LOC491817, Uncharacterized protein, Canis lupus [A0A5F4CU43]

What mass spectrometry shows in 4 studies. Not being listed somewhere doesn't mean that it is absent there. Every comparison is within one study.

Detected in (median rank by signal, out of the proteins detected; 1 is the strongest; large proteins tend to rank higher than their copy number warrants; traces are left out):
- mammary tumor [rank 100 of 2000 (1 study)]

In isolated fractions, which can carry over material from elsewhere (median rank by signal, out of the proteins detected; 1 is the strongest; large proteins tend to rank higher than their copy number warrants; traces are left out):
- distal colon, mucus [rank 470 of 3600 (1 study)]
- jejunum, mucus [rank 540 of 3500 (1 study)]
- cerebrospinal fluid, extracellular vesicles [rank 370 of 1300 (1 study)]
- proximal colon, mucus [rank 600 of 3200 (1 study)]
- ileum, mucus [rank 630 of 3100 (1 study)]
- dog uterine stromal cells, extracellular vesicles [rank 580 of 2200 (1 study)]
- duodenum, mucus [rank 730 of 3300 (1 study)]

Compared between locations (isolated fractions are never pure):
- pooled cerebrospinal fluid from dogs; SEC fraction 3 (EV-enriched) vs intact CSF: 21x higher (n=3)
- pooled cerebrospinal fluid from dogs; SEC fraction 3 vs SEC fraction 4: 3.9x higher (n=3)
- pooled cerebrospinal fluid from dogs; SEC fraction 3 vs SEC fraction 5: 39x higher (n=3)